Title: Effect of impact injury plus inflammatory cytokines on proteins released by human articular cartilage explants

Human knee cartilage explants from one donor received a single rapid compressive impact at the start of culture. They were then kept for three weeks with TNF-α, IL-6 and soluble IL-6 receptor. The combined insult models post-traumatic osteoarthritis, and the released proteins were compared with those from untreated explants.

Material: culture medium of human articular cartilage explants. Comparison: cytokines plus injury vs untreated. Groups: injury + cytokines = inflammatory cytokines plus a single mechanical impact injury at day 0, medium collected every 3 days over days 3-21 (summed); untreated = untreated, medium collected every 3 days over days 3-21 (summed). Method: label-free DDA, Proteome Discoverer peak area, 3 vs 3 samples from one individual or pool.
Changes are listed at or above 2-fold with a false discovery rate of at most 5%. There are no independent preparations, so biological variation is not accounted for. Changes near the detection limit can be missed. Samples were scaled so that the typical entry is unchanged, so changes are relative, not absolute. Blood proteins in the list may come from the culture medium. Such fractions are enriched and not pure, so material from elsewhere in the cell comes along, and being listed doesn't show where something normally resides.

Of 457 proteins tested, 16 were higher and 1 lower in “injury + cytokines” than in “untreated”.

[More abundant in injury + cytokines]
- CXCL8 – Interleukin-8 | 970×, 3/3 agree, q=0.001
- SAA1 – Serum amyloid A-1 protein | 37×, 3/3 agree, q=0.01
- MMP1 – Interstitial collagenase | 34×, 3/3 agree, q=0.02
- TNFAIP6 – Tumor necrosis factor-inducible gene 6 protein | 32×, 3/3 agree, q=0.006
- CHI3L2 – Chitinase-3-like protein 2 | 28×, 3/3 agree, q=0.001
- H2AZ1 – Histone H2A.Z | 13×, 3/3 agree, q=0.02
- PTX3 – Pentraxin-related protein PTX3 | 13×, 3/3 agree, q=0.04
- ARG1 – Arginase-1 | 13×, 3/3 agree, q=0.02
- MMP13 – Collagenase 3 | 12×, 3/3 agree, q=0.04
- MMP10 – Stromelysin-2 | 10×, 3/3 agree, q=0.04
- VCAM1 – Vascular cell adhesion protein 1 | 9.2×, 3/3 agree, q=0.05
- ICAM1 – Intercellular adhesion molecule 1 | 8.9×, 3/3 agree, q=0.04
- H4C1 – Histone H4 | 8.4×, 3/3 agree, q=0.03
- MMP3 – Stromelysin-1 | 7.3×, 3/3 agree, q=0.04
- H3C1 – Histone H3.1 | 7×, 3/3 agree, q=0.02
- CCDC80 – Coiled-coil domain-containing protein 80 | 5.7×, 3/3 agree, q=0.02

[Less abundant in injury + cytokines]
- COL9A3 – Collagen alpha-3(IX) chain | 7.2×, 3/3 agree, q=0.02

The higher proteins are mostly inflammation-driven: CXCL8, SAA1, PTX3, TNFAIP6, VCAM1 and ICAM1, together with the collagenases MMP1 and MMP13 and the stromelysins MMP3 and MMP10. Raised release of histones H2A.Z, H3.1 and H4 points to cell damage. Release of collagen IX α3 chain was lower.